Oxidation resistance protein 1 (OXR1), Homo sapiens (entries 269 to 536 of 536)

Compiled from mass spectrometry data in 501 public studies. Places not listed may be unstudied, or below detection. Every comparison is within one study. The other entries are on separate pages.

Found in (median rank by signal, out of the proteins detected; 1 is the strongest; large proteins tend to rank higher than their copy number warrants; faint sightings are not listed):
  SW1990 cells: #4200 of 7000 (1 study)
  prostate cancer cells: #4900 of 9600 (1 study)
  organotypic epidermis: #4100 of 6700 (1 study)
  patient-derived tumoroids: #4100 of 6600 (1 study)
  OVCAR-8 cells: #4100 of 6600 (1 study)
  iPSC-derived macrophages: #3700 of 5300 (3 studies, 1800 to 3900)
  AML cells: #3900 of 6000 (3 studies, 2300 to 4100)
  mobilized peripheral blood CD34+ cells: #4600 of 8300 (1 study)
  MOLT-4 cells: #4000 of 6100 (1 study)
  HCT116 cells: #4400 of 7400 (9 studies, middle half 4100 to 4600)
  umbilical vein endothelial cells: #4200 of 6700 (1 study)
  ME-1 cells: #3900 of 5800 (1 study)
  SUM159PT cells: #4200 of 6800 (2 studies, 4200 to 4300)
  hTERT RPE-1 cells: #4600 of 7800 (2 studies, 4100 to 5000)
  enteroids: #4100 of 6300 (1 study)
  pancreatic neuroendocrine neoplasm: #4400 of 7000 (1 study)
  MCF10A cells: #4500 of 7400 (3 studies, 4200 to 4600)
  cancer cell lines: #4400 of 6900 (2 studies, 4100 to 4600)
  U2OS cells: #4700 of 8000 (4 studies, 4200 to 5600)
  ovarian clear cell carcinoma cells: #4100 of 6100 (1 study)
  NB4 cells: #4100 of 6000 (1 study)
  H441 cells: #4700 of 7700 (2 studies, 4300 to 5000)
  A431 cells: #4700 of 7900 (1 study)
  SKOV3-IP1 cells: #4200 of 6300 (1 study)
  HUVEC: #5000 of 8900 (2 studies, 4500 to 5600)
  valve interstitial cells: #4700 of 7600 (1 study)
  intestinal organoid monolayers (Homo sapiens with microbial community): #4300 of 6300 (1 study)
  GAMG cells: #4500 of 7000 (2 studies, 4500 to 4600)
  endothelial colony forming cells: #4900 of 8300 (1 study)
  liver endothelial cells: #5000 of 8400 (1 study)
  intestinal organoid monolayers: #4300 of 6300 (1 study)
  medulloblastoma: #4800 of 7700 (2 studies, 4600 to 4900)
  medulloblastoma tumor: #5000 of 8300 (1 study)
  MEG-01 cells: #4700 of 7300 (2 studies, 4600 to 4800)
  OECM-1 cells: #4500 of 6700 (1 study)
  induced neurons: #4800 of 7600 (3 studies, 2500 to 5900)
  liver metastasis: #4600 of 7000 (1 study)
  RCC4 cells: #4400 of 6300 (1 study)
  A-498 cells: #4800 of 7400 (1 study)
  DAOY cells: #4700 of 7000 (1 study)
  melanoma: #4800 of 7300 (1 study)
  Ramos cells: #4600 of 6600 (1 study)
  lung endothelial cells: #5200 of 8500 (1 study)
  cholangiocytes: #4900 of 7500 (1 study)
  KM12C cells: #4600 of 6800 (1 study)
  iPSC-derived neural cells: #5100 of 8300 (1 study)
  293T cells (Homo sapiens with Severe acute respiratory syndrome coronavirus 2): #4900 of 7600 (1 study)
  A549-hACE2 cells: #4600 of 6700 (1 study)
  A549-hACE2 cells (Homo sapiens with Severe acute respiratory syndrome coronavirus 2): #4700 of 6700 (1 study)
  KM12SM cells: #4700 of 6700 (1 study)
  kidney endothelial cells: #5300 of 8500 (1 study)
  gastric cancer cell lines: #5000 of 7500 (1 study)
  SK-N-BE(2) cells: #5000 of 7600 (1 study)
  293T cells: #5100 of 7600 (1 study)
  Jurkat cells: #5200 of 7700 (3 studies, 4800 to 5600)
  SH-SY5Y cells: #5700 of 9500 (2 studies, 5000 to 6500)
  brain endothelial cells: #5600 of 8500 (1 study)
  HT-1080 cells: #5700 of 8900 (1 study)
  cardiac endothelial cells: #5600 of 8400 (1 study)
  aortic endothelial cells: #5700 of 8600 (1 study)
  SNU-C5 cells: #5500 of 8000 (1 study)
  iPSC-derived dopaminergic neurons: #5800 of 8800 (1 study)
  LPS141 cells: #5700 of 8200 (1 study)
  blood outgrowth endothelial cells: #5700 of 8300 (1 study)
  SNU-C5 cells (Homo sapiens with Escherichia coli): #6100 of 9100 (1 study)
  Merkel cell carcinoma xenograft tumor (Homo sapiens with Mus musculus): #7000 of 11000 (1 study)

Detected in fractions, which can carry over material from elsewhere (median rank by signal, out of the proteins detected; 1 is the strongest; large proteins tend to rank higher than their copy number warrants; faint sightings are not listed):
  brain, total lysate: #98 of 1100 (1 study)
  hippocampus, lysis buffer extract: #230 of 4300 (1 study)
  hippocampus, RIPA buffer extract: #270 of 4200 (1 study)
  prefrontal cortex, extracellular vesicles: #130 of 820 (1 study)
  angular gyrus, sarkosyl-insoluble fraction: #400 of 7500 (1 study)
  cerebral cortex, synaptoneurosomes: #360 of 5400 (1 study)
  hippocampus, extracellular vesicles: #150 of 870 (1 study)
  Brodmann area 39 cortex, sarkosyl-insoluble fraction: #210 of 1200 (1 study)
  white matter, extracellular vesicles: #370 of 3500 (1 study)
  angular gyrus, Sarkosyl-soluble fraction: #420 of 4000 (1 study)
  frontal cortex, aggregate-depleted supernatant: #260 of 1500 (1 study)
  LS1034 cells, culture medium: #530 of 5700 (1 study)
  frontal cortex, high-speed pellet: #240 of 1100 (1 study)
  brain, sarkosyl-insoluble fraction: #390 of 2500 (1 study)
  HEK293F cells, cytoplasm: #600 of 5700 (1 study)
  caudate nucleus, extracellular vesicles: #240 of 840 (1 study)
  fibroblasts, cytosol: #920 of 6100 (1 study)
  fibroblasts, cytosol (Homo sapiens with Murine respirovirus): #920 of 5900 (1 study)
  SW480 cells, culture medium: #1000 of 5100 (1 study)
  brain white matter, myelin: #1100 of 4600 (1 study)
  retina, lysis buffer extract: #1100 of 4400 (1 study)
  plasma cells, cell surface: #1000 of 3500 (1 study)
  spinal cord, synaptoneurosomes: #1400 of 5500 (1 study)

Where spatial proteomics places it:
  cytosol (UniProt gives mitochondrion): U2OS cells, HEK293 cells, CFBE41o- cells
  cytosol, including cytoskeleton (UniProt gives mitochondrion): MCF7 cells

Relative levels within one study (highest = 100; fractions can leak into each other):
  HCC1954 cells 100, MCF7 cells 66, LCC2 cells 63, HCC70 cells 63, down to SK-BR-3 cells 28
  HCC1419 cells 100, MCF7 cells 59, T47D cells 54, HCC38 cells 47, down to CAL-51 cells 31
  HCC2157 cells 100, HCC1599 cells 61, MDA-MB-453 cells 52, SUM185PE cells 50, down to MDA-MB-468 cells 35
  foreskin fibroblasts 100, embryoid bodies 65, induced pluripotent stem cells 56
  HT-29 cells 100, RKO cells 70, induced pluripotent stem cells 34
  KG-1a cells 100, KG-1 cells 79, OCI-AML5 cells 77, MOLM-13 cells 70, down to THP-1 cells 7
  SK-MEL-1 cells 100, SH-4 cells 54, A375 cells 43, RPMI-7951 cells 37, down to SK-MEL-3 cells 28
  SUP-B15 cells 100, MN-60 cells 92, COG-LL-394h cells 88, Kasumi-10 cells 85, down to 697 cells 30
  TT cells 100, COR-L24 cells 11, SU.86.86 cells 5, KYSE-270 cells 4
  CAL-33 cells 100, SK-N-AS cells 77, HEK293T cells 45, Jurkat cells 27
  MCF7 cells 100, A431 cells 53, LPS141 cells 32, K562 cells 26, down to Jurkat cells 14
  HPAC cells 100, Panc 10.05 cells 89, AsPC-1 cells 64, SW1990 cells 26, down to PANC-1 cells 1

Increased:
  dBET6-resistant vs parental — human A1847 ovarian cancer cells — 2.4x (n=4)
  thalidomide-degrader-resistant vs parental — human A1847 ovarian cancer cells — 2.4x (n=4)
  SARS-CoV-2 infection (24 h) vs mock — human Calu-3 cells — 1.7x (n=3)
  cortical organoids (BrainPhys medium) vs undifferentiated iPSCs — 10-week cortical organoids differentiated from human induced pluripotent stem cells vs human induced pluripotent stem cells (UCLiOO017-A-1 line) — 6x (n=3)
  embryoid body differentiation vs undifferentiated stem cells — embryoid bodies differentiated from human HS980 embryonic stem cells vs human HS980 embryonic stem cells — 1.4x (n=3)
  doxycycline-induced EWSR1-ERG knockdown vs untreated — human EW-3 Ewing sarcoma cells with doxycycline-inducible EWSR1-ERG shRNA — 1.5x (n=3)
  NDUFB10 knockout vs wild type — human HEK293T cells — 1.6x (n=3)
  replicative senescent vs proliferative, both ATP-supplemented — NP-40-insoluble fraction of human IMR90 lung fibroblasts — 1.6x (n=4)
  replicative senescent vs proliferative — NP-40-soluble fraction of human IMR90 lung fibroblasts — 2.3x (n=4)
  replicative senescent vs proliferative, both ATP-supplemented — NP-40-soluble fraction of human IMR90 lung fibroblasts — 2.2x (n=4)
  replicative senescent vs proliferative — total lysate of human IMR90 lung fibroblasts — 2.2x (n=4)
  serum starvation (0.01% FBS, 1 day) vs complete medium — proliferative early-passage human IMR90 lung fibroblasts — 1.5x (n=3)
  replicative senescence vs proliferative cells — human IMR90 lung fibroblasts — 1.9x (n=4)
  replicative senescence vs proliferative — human IMR90 lung fibroblasts — 1.8x (n=4)
  replicative senescence vs proliferative, both treated with 8 uM Bortezomib for 4 h — human IMR90 lung fibroblasts — 1.8x (n=4)
  day 1 vs day 0 of neuronal differentiation — H9 human embryonic stem cells differentiating into induced neurons by NGN2 induction — 1.7x (n=2)
  day 2 vs day 0 of neuronal differentiation — H9 human embryonic stem cells differentiating into induced neurons by NGN2 induction — 2.8x (n=2)
  day 4 vs day 0 of neuronal differentiation — H9 human embryonic stem cells differentiating into induced neurons by NGN2 induction — 3.6x (n=2)
  day 6 vs day 0 of neuronal differentiation — H9 human embryonic stem cells differentiating into induced neurons by NGN2 induction — 4x (n=2); this study has 3 more such comparisons
  day 7 of neuronal induction vs undifferentiated iPSCs — human iPSC-derived cells carrying doxycycline-inducible NGN2, cultured feeder-free — 2.5x (n=3)
  day 14 of neuronal induction vs undifferentiated iPSCs — human iPSC-derived cells carrying doxycycline-inducible NGN2, cultured feeder-free — 1.6x (n=3)
  day 17 of differentiation vs day 0 — human induced pluripotent stem cells differentiated into keratinocytes in culture — 4.5x (n=5)
  day 3 of neuronal differentiation vs undifferentiated iPSCs — human KOLF2.1J iPSCs differentiated into neurons in culture — 1.8x (n=5)
  day 7 of neuronal differentiation vs undifferentiated iPSCs — human KOLF2.1J iPSCs differentiated into neurons in culture — 2.9x (n=5)
  day 10 of neuronal differentiation vs undifferentiated iPSCs — human KOLF2.1J iPSCs differentiated into neurons in culture — 3.9x (n=5)
  day 14 of neuronal differentiation vs undifferentiated iPSCs — human KOLF2.1J iPSCs differentiated into neurons in culture — 2.9x (n=5)
  day 21 of neuronal differentiation vs undifferentiated iPSCs — human KOLF2.1J iPSCs differentiated into neurons in culture — 2.5x (n=5)
  day 5 vs day 0 of doxycycline-induced NGN3 differentiation — human NGN3-inducible iPSC-derived neurons (NGN3m line) differentiated in culture — 2.2x (n=3)
  day 21 of differentiation vs day 0 iPSCs — human Ff-I01 iPSCs differentiated into hepatocyte-like cells in 2D culture — 2x (n=3)
  ATP6V1E1 knockdown vs non-targeting control — lysosomes isolated by Lyso-IP from human K562 CRISPRi cells (total lysosomal extract) — 1.6x (n=3)
  palbociclib (7 days) vs DMSO, in serum-containing medium — human MDA-MB-231 breast cancer cells — 1.4x (n=2)
  palbociclib (7 days) vs DMSO, serum-free medium for the last 24 h — human MDA-MB-231 breast cancer cells — 1.4x (n=3)
  WEHI-092 (10 µM, 24 h) vs DMSO — human MiaPaCa-2 pancreatic cancer cells — 2.7x (n=5)
  CAF-induced MDSC vs immature dendritic cells — monocyte-derived myeloid cells from healthy human blood donors — 1.7x (n=3)
  PC3 prostate cancer cells vs benign RWPE-1 cells, both in MEM — human PC3 prostate cancer cells vs human RWPE-1 benign prostate epithelial cells — 2.3x (n=3)
  ZNF217 knockout vs wild type — human RC-K8 lymphoma cell clones — 1.4x (n=4)
  day 8 vs day 0 of neuronal induction, 2D culture — human ReNcell neural stem cells differentiated into neurons — 2.3x (n=2)
  day 18 vs day 0 of neuronal induction, 2D culture — human ReNcell neural stem cells differentiated into neurons — 2.6x (n=2)
  miR-195-5p mimic vs negative control mimic — human RKO colorectal cancer cells — 3.2x (n=3)
  2% DMSO vs N2B27 medium without DMSO — human naive pluripotent stem cells differentiated in 2D culture toward trophectoderm — 2.3x

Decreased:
  adrenocortical tumour vs normal adrenal tissue — adrenal gland tissue from children — 1.7x (n=32)
  Alzheimer's disease vs age-matched controls — angular gyrus of human brain, sarkosyl-insoluble fraction — 1.5x (n=44)
  EBV infection (2 days) vs uninfected — primary B cells isolated from human peripheral blood and cultured — 1.6x (n=3)
  EBV infection (4 days) vs uninfected — primary B cells isolated from human peripheral blood and cultured — 1.5x (n=3)
  EBV infection (7 days) vs uninfected — primary B cells isolated from human peripheral blood and cultured — 1.3x (n=3)
  20 µM E2 vs untreated — human BT474 breast cancer cells — 1.5x (n=4)
  inflamed Crohn's disease vs non-IBD control — colon mucosa from surgical resections of humans — 1.7x (n=8)
  interferon gamma (600 ng/ml, 48 h) vs DMSO vehicle control — colorectal cancer patient-derived organoid cells expanded in culture — 1.8x (n=3)
  covalent PIN1 inhibitor CL41 vs DMSO — cultured human cells — 1.4x (n=2)
  cysteine-free medium vs complete medium (24 h) — human HEK293T cells — 1.7x (n=4)
  MG132 vs DMSO in cysteine-free medium — human HEK293T cells — 1.6x (n=4)
  MLN4924 vs DMSO in cysteine-free medium — human HEK293T cells — 1.6x (n=4)
  iPSC 201B7 vs parental dermal fibroblasts — human induced pluripotent stem cells 201B7 vs human dermal fibroblasts HDF1388 in culture — 2x (n=3)
  aneurysm tissue without thrombus vs control aorta — infrarenal abdominal aorta tissue from human adults — 7.6x (n=5)
  lesional psoriasis skin vs healthy control skin — laser-microdissected inner epidermis (excluding stratum corneum) of human skin biopsies — 1.6x (n=8)
  IFNγ plus LPS (48 h) vs untreated — macrophages differentiated from human induced pluripotent stem cells — 1.6x (n=3)
  IFNγ plus LPS vs IL-4 (48 h) — macrophages differentiated from human induced pluripotent stem cells — 1.7x (n=3)
  day 4 of differentiation vs day 0 iPSCs — human Ff-I01 iPSCs differentiated into hepatocyte-like cells in 2D culture — 1.9x (n=2)
  day 7 of differentiation vs day 0 iPSCs — human Ff-I01 iPSCs differentiated into hepatocyte-like cells in 2D culture — 2.5x (n=3)
  day 9 of differentiation vs day 0 iPSCs — human Ff-I01 iPSCs differentiated into hepatocyte-like cells in 2D culture — 1.7x (n=3)
  differentiation day 3 (72 h) vs proliferating myoblasts (day -1) — immortalized human KM155C25 skeletal muscle satellite cells — 1.3x (n=3)
  TGF-β1 vs untreated — human LX-2 hepatic stellate cell line lysates — 1.7x (n=6)
  Plasmax vs DMEM culture medium — human MDA-MB-231BR breast cancer cells — quantified only in DMEM (n=3)
  500 nM brequinar (7 days) vs DMSO — human PaTu-8902 pancreatic cancer cells — 1.3x (n=3)
  5 uM brequinar (24 h) vs DMSO — human PaTu-8988T pancreatic cancer cells — 1.3x (n=3)
  day 18 vs day 0 of neuronal induction, 3D culture — human ReNcell neural stem cells differentiated into neurons — 1.4x (n=2)
  48 h after enzymatic dissociation vs undissociated monolayer — human induced pluripotent stem cell-derived retinal pigment epithelium monolayers — 1.4x (n=3)
  CTCF degradation by IAA (24 h) vs untreated — human SEM B-cell acute lymphoblastic leukemia cells carrying an auxin-inducible degron on CTCF — 1.4x (n=3)
  CTCF degradation by IAA (48 h) vs untreated — human SEM B-cell acute lymphoblastic leukemia cells carrying an auxin-inducible degron on CTCF — 1.4x (n=3)
  2 days after wounding vs 1 day after wounding — full-thickness skin biopsies from leg wounds of healthy older adults — 1.4x (n=14)
  7 days after wounding vs 1 day after wounding — full-thickness skin biopsies from leg wounds of healthy older adults — 1.8x (n=14)
  SW620 vs SW480 cells — human SW620 colorectal adenocarcinoma cells vs human SW480 colorectal adenocarcinoma cells — 1.3x (n=3)
  oscillatory shear stress vs static — human umbilical vein endothelial cells (HUVEC) cultured under flow or static conditions — 1.6x (n=4)
  100 mM ethanol for 48 h vs untreated — human VL-17A cells (HepG2 derivative overexpressing alcohol dehydrogenase and CYP2E1) — 1.6x (n=5)

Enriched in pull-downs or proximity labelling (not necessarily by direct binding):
  wild-type KRAS PhastID pull-down vs no-bait control — PhastID proximity-labeling streptavidin pull-downs from human A549 cells — quantified only in KRAS WT bait (n=3)
  Sid bait pull-down vs resin without bait, untreated cells — Sid-bait resin pull-downs from human cultured cells — quantified only in untreated, Sid (n=3)
  Sid bait pull-down vs resin without bait, monensin-treated cells — Sid-bait resin pull-downs from human cultured cells — quantified only in monensin, Sid (n=3)
  3D spheres enriched for cancer stem cells vs adherent 2D culture — primary high-grade serous ovarian cancer cells derived from patient ascites and cultured ex vivo — 2.1x (n=10)

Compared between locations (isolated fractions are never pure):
  primary adipocytes vs stromal vascular fraction — Homo sapiens — 2.1x higher (n=7)
  density fraction 7 (mitochondria-enriched EVs) vs fraction 4 (endo-lysosomal-enriched EVs) — extracellular vesicles isolated by density gradient from postmortem brain tissue of individuals with Alzheimer's disease — 1.9x lower (n=8)
  density fraction 8 vs fraction 1 — extracellular vesicles isolated by density gradient from postmortem brain tissue of individuals with Alzheimer's disease — 2.8x lower (n=5)
  nucleus vs cytosol, resting cells — Homo sapiens CD4+ T cells — 2.2x lower (n=3)
  isolated cerebral vessels vs bulk cortical tissue — cortical brain tissue of healthy adult humans — 13x lower (n=4)
  fibroblasts vs iPSCs — Homo sapiens — 1.7x higher (n=3)
  foreskin fibroblasts vs HS980 embryonic stem cells — Homo sapiens — 1.5x higher (n=3)
  nuclear fraction vs cytoplasmic fraction — Homo sapiens HEK293F cells — quantified only in cytoplasm input (n=4)
  HT-29 cells vs iPSCs — Homo sapiens — 2.8x higher (n=3)
  KURAMOCHI vs OVSAHO cells — Homo sapiens — 5.1x higher (n=6)
  KURAMOCHI vs NIHOVCAR3 cells — Homo sapiens — 4.9x higher (n=6)
  KURAMOCHI vs CAOV3 cells — Homo sapiens — 4.3x higher (n=6)
  CD44-negative GLAST-negative oligodendrocyte-like cells vs CD44-positive GLAST-positive astrocyte-like cells — sorted cells of the IDH1-mutant astrocytoma-derived line LGG275 after growth factor withdrawal — 1.6x lower (n=3)
  nucleus vs cytosol — human neural stem cells — 1.8x lower (n=4)
  RKO cells vs iPSCs — Homo sapiens — 2x higher (n=3)
  fibroblast-like synoviocytes vs mesenchymal stromal cells — Homo sapiens — 1.7x higher (n=5)

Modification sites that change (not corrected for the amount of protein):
  S14 phosphorylation (Q8N573): CRP-XL (10 µg/ml, 5 min) vs resting — washed blood platelets from healthy adult volunteers — 2.1x lower (n=5)
  S161 phosphorylation (Q8N573): SCF (8 min) vs untreated — human skin-derived mast cells cultured from skin — quantified only in SCF 8 min (n=3)
  S161 phosphorylation (Q8N573): SCF (8 min) vs untreated — human skin-derived mast cells cultured from foreskin tissue — quantified only in SCF 8 min (n=3)
  S201 phosphorylation (Q8N573): 30 min anti-IgM stimulation vs unstimulated, both with DMSO solvent — human BL-2 Burkitt lymphoma cells — 3.7x higher (n=2)
  S201 phosphorylation (Q8N573): 10% serum (10 min) vs untreated — human DLD-1 cells — 10x higher (n=4)
  S201 phosphorylation (Q8N573): 10% serum (10 min) vs untreated — human HaCaT cells — 20x higher (n=4)
  S201 phosphorylation (Q8N573): calcium ionophore-derived EVs (30 min) vs PBS — human HMEC-1 microvascular endothelial cells — 1.5x higher (n=3)
  S201 phosphorylation (Q8N573): doxycycline-induced KRAS G12D vs vehicle — human iPSC-derived alveolar epithelial type 2 cells carrying doxycycline-inducible KRAS G12D — 1.4x higher (n=4)
  S201 phosphorylation (Q8N573): long-term oestrogen deprivation (LTED) vs estradiol-supplemented wild type — human MCF7 breast cancer cells — 3.1x higher (n=3)
  S201 phosphorylation (Q8N573): EGF 5 nM (10 min) vs unstimulated in LTED cells — human MCF7 breast cancer cells — 21x higher (n=3)
  S201 phosphorylation (Q8N573): M2a (M-CSF, then IL-4 and IL-13) vs M1 (GM-CSF, then LPS and IFN-γ) — primary human monocyte-derived macrophages differentiated in vitro from blood CD14+ monocytes — 4.6x higher (n=4)
  S201 phosphorylation (Q8N573): cisplatin for 24 h vs untreated, V5 control cells — human OVCAR5 ovarian cancer cells — 2.2x higher (n=4)
  S201 phosphorylation (Q8N573): cisplatin for 24 h vs untreated, V5-CT45 cells — human OVCAR5 ovarian cancer cells — 2.9x higher (n=4)
  S201 phosphorylation (Q8N573): USP7 inhibitor (2 h) vs untreated — human retinal pigment epithelial cells — 1.4x higher (n=3)
  S201 phosphorylation (Q8N573): USP7 inhibitor (4 h) vs untreated — human retinal pigment epithelial cells — 1.4x higher (n=2)
  S201 phosphorylation (Q8N573): okadaic acid vs untreated — human retinal pigment epithelial cells — 2.4x higher (n=3)
  S201 phosphorylation (Q8N573): LB-100 (4 µM, 12 h) vs untreated — human SW-480 colorectal adenocarcinoma cells — 2.4x lower (n=4)
  S201 phosphorylation (Q8N573): MRTX1257 (24 h) vs DMSO — human SW837 colorectal cancer cells — 2.7x lower (n=4)
  S201 phosphorylation (Q8N573): MRTX1257 (72 h) vs DMSO — human SW837 colorectal cancer cells — 1.7x lower (n=4)
  S201 phosphorylation (Q8N573): ETC-159 (56 h) vs vehicle — orthotopic xenograft tumours of human HPAF-II pancreatic cancer cells in NSG mice — 1.5x higher (n=5)
  S202 phosphorylation (Q8N573): 30 min anti-IgM stimulation vs unstimulated, both with DMSO solvent — human BL-2 Burkitt lymphoma cells — 2x higher (n=2)
  S202 phosphorylation (Q8N573): bFGF (50 ng/ml, 5 min) vs PBS, both with DMSO pretreatment — human D425 medulloblastoma cells — 1.3x higher (n=3)
  S202 phosphorylation (Q8N573): bFGF (50 ng/ml, 5 min) vs PBS, both with Prostetin pretreatment — human D425 medulloblastoma cells — 1.5x higher (n=3)
  S202 phosphorylation (Q8N573): 10% serum (10 min) vs untreated — human DLD-1 cells — 29x higher (n=4)
  S202 phosphorylation (Q8N573): MRTX1257 (24 h) vs DMSO — human NCI-H358 lung cancer cells — 2.2x lower (n=4)
  S202 phosphorylation (Q8N573): 10% serum (10 min) vs untreated — human HaCaT cells — 9.4x higher (n=4)
  S202 phosphorylation (Q8N573): cardiac progenitor cell EVs (30 min) vs PBS — human HMEC-1 microvascular endothelial cells — 1.5x higher (n=3)
  S202 phosphorylation (Q8N573): calcium ionophore-derived EVs (30 min) vs PBS — human HMEC-1 microvascular endothelial cells — 1.9x higher (n=3)
  S202 phosphorylation (Q8N573): long-term oestrogen deprivation (LTED) vs estradiol-supplemented wild type — human MCF7 breast cancer cells — 3.1x higher (n=3)
  S202 phosphorylation (Q8N573): cisplatin for 24 h vs untreated, V5 control cells — human OVCAR5 ovarian cancer cells — 2x higher (n=4)
  S202 phosphorylation (Q8N573): cisplatin for 24 h vs untreated, V5-CT45 cells — human OVCAR5 ovarian cancer cells — 1.9x higher (n=4)
  S202 phosphorylation (Q8N573): brigatinib (2.5 µM, 1 h) vs untreated — human OVCAR-8 ovarian cancer cells — 2.9x lower (n=3)
  S202 phosphorylation (Q8N573): brigatinib (2.5 µM, 24 h) vs untreated — human OVCAR-8 ovarian cancer cells — 2.5x lower (n=3)
  S202 phosphorylation (Q8N573): DYRK1B-SFB overexpression (doxycycline, 36 h) vs DYRK1B control line — human RPE1 epithelial cells — 1.4x higher (n=2)
  S202 phosphorylation (Q8N573): SCF (8 min) vs untreated — human skin-derived mast cells cultured from skin — quantified only in SCF 8 min (n=3)
  S202 phosphorylation (Q8N573): SCF (8 min) vs untreated — human skin-derived mast cells cultured from foreskin tissue — quantified only in SCF 8 min (n=3)
  S202 phosphorylation (Q8N573): LB-100 (4 µM, 12 h) vs untreated — human SW-480 colorectal adenocarcinoma cells — 2.6x lower (n=4)
  S202 phosphorylation (Q8N573): MRTX1257 (24 h) vs DMSO — human SW837 colorectal cancer cells — 1.7x lower (n=4)
  S202 phosphorylation (Q8N573): hypoxia and glucose deprivation vs normoxia and glucose-replete — human T24 bladder cancer cells — 3.2x lower (n=3)
  S204 phosphorylation (Q8N573): 30 min anti-IgM stimulation vs unstimulated, both with DMSO solvent — human BL-2 Burkitt lymphoma cells — 3.4x higher (n=2)
  S204 phosphorylation (Q8N573): CRP-XL (10 µg/ml, 5 min) vs resting — washed blood platelets from healthy adult volunteers — 1.3x higher (n=5)
  S204 phosphorylation (Q8N573): cisplatin for 24 h vs untreated, V5 control cells — human OVCAR5 ovarian cancer cells — 1.8x higher (n=4)
  S204 phosphorylation (Q8N573): brigatinib (2.5 µM, 24 h) vs untreated — human OVCAR-8 ovarian cancer cells — 1.6x lower (n=3)
  S204 phosphorylation (Q8N573): USP7 inhibitor (2 h) vs untreated — human retinal pigment epithelial cells — 1.4x higher (n=3)
  S204 phosphorylation (Q8N573): okadaic acid vs untreated — human retinal pigment epithelial cells — 1.5x higher (n=3)
  S204 phosphorylation (Q8N573): LB-100 (4 µM, 12 h) vs untreated — human SW-480 colorectal adenocarcinoma cells — 1.5x higher (n=4)
  S204 phosphorylation (Q8N573): MRTX1257 (24 h) vs DMSO — human SW837 colorectal cancer cells — 1.8x lower (n=4)
  S307 phosphorylation (Q8N573): 10% serum (10 min) vs untreated — human cardiac myocytes (HCM) in culture — 5.8x higher (n=4)
  S307 phosphorylation (Q8N573): 10% serum (10 min) vs untreated — human DLD-1 cells — 13x higher (n=4)
  S307 phosphorylation (Q8N573): 10% serum (10 min) vs untreated — human HaCaT cells — 18x higher (n=4)
  S307 phosphorylation (Q8N573): SCF (8 min) vs untreated — human skin-derived mast cells cultured from skin — quantified only in SCF 8 min (n=3)
  S307 phosphorylation (Q8N573): SCF (30 min) vs untreated — human skin-derived mast cells cultured from skin — quantified only in SCF 30 min (n=3)
  S307 phosphorylation (Q8N573): SCF (8 min) vs untreated — human skin-derived mast cells cultured from foreskin tissue — quantified only in SCF 8 min (n=3)
  S307 phosphorylation (Q8N573): SCF (30 min) vs untreated — human skin-derived mast cells cultured from foreskin tissue — quantified only in SCF 30 min (n=3)
  S307 phosphorylation (Q8N573): LB-100 (4 µM, 12 h) vs untreated — human SW-480 colorectal adenocarcinoma cells — 11x higher (n=4)
  S346 phosphorylation (Q8N573): vvDD-IL2 vaccinia virus infection vs mock — human PANC-1 pancreatic carcinoma cells — 1.7x higher (n=4)
  S346 phosphorylation (Q8N573): MRTX1257 (72 h) vs DMSO — human SW837 colorectal cancer cells — 1.4x lower (n=4)
  S388 phosphorylation (Q8N573): 10% serum (10 min) vs untreated — human cardiac myocytes (HCM) in culture — 3.5x higher (n=4)
  S388 phosphorylation (Q8N573): LB-100 (4 µM, 12 h) vs untreated — human SW-480 colorectal adenocarcinoma cells — quantified only in LB-100 (n=4)
  S452 phosphorylation (Q8N573): LB-100 (4 µM, 12 h) vs untreated — human SW-480 colorectal adenocarcinoma cells — 2.2x higher (n=4)
  S458 phosphorylation (Q8N573): LB-100 (4 µM, 12 h) vs untreated — human SW-480 colorectal adenocarcinoma cells — quantified only in LB-100 (n=4)
  S526 phosphorylation (Q8N573): cisplatin for 24 h vs untreated, V5-CT45 cells — human OVCAR5 ovarian cancer cells — 3.3x lower (n=4)
  S643 phosphorylation (Q8N573): CRP-XL (10 µg/ml, 5 min) vs resting — washed blood platelets from healthy adult volunteers — 2.4x higher (n=5)
  S91 phosphorylation (Q8N573): vvDD-IL2 vaccinia virus infection vs mock — human PANC-1 pancreatic carcinoma cells — 1.4x lower (n=4)
  S91 phosphorylation (Q8N573): 2 µM rosiglitazone vs solvent control — differentiated human SGBS adipocytes at day 12 — 1.7x higher (n=4)
  S91 phosphorylation (Q8N573): differentiated adipocytes (solvent) vs preadipocytes — differentiated human SGBS adipocytes at day 12 vs human SGBS preadipocytes — quantified only in solvent (n=4)
  S91 phosphorylation (Q8N573): LB-100 (4 µM, 12 h) vs untreated — human SW-480 colorectal adenocarcinoma cells — 2.2x higher (n=4)
  T186 phosphorylation (Q8N573): 10% serum (10 min) vs untreated — human cardiac myocytes (HCM) in culture — 23x higher (n=4)
  T203 phosphorylation (Q8N573): 30 min anti-IgM stimulation vs unstimulated, both with DMSO solvent — human BL-2 Burkitt lymphoma cells — 2.2x higher (n=2)
  T389 phosphorylation (Q8N573): LB-100 (4 µM, 12 h) vs untreated — human SW-480 colorectal adenocarcinoma cells — 3.1x higher (n=4)
  T391 phosphorylation (Q8N573): LB-100 (4 µM, 12 h) vs untreated — human SW-480 colorectal adenocarcinoma cells — 3.7x higher (n=4)